Title: Schizosaccharomyces pombe Pre-mRNA-splicing factor sap61 (sap61) [O59706]

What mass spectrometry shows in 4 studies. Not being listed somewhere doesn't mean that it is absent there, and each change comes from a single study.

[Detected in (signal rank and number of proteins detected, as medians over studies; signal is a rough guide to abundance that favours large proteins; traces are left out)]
cultured cells [#2000 of 3600 (1 study)]

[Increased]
thiamine (6 h, slp1 repression) vs 0 h, in fission yeast p41-nmt1:slp1 cells grown in EMM: 1.7-fold (n=4)

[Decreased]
phosphate-free medium for 24 h vs before starvation, in Schizosaccharomyces pombe whole-cell lysates: 1.3-fold
phosphate starvation for 12 h vs phosphate-replete medium, in culture medium of Schizosaccharomyces pombe cells grown in defined synthetic medium for 12 h: 2-fold (n=3)